**Bacteroides thetaiotaomicron BT_1046 (SusC homolog)**

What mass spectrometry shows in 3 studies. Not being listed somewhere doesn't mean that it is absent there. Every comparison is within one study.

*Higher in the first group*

Bacteroides thetaiotaomicron VPI-5482 cultures in minimal medium; egg-white protein vs glucose as sole carbon source: quantified only in Egg white (n=3)
Bacteroides thetaiotaomicron VPI-5482 cultures in minimal medium; mucin vs glucose as sole carbon source: quantified only in Mucin (n=3)
whole cells of Bacteroides thetaiotaomicron VPI-5482; rokA deletion in ppGpp0 background vs ppGpp0 alone: 2.1x (n=6)

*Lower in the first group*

outer membrane vesicles from cultures of Bacteroides thetaiotaomicron VPI-5482; glucose-6-phosphate dehydrogenase (BT1221) deletion vs wild type: 3x (n=5)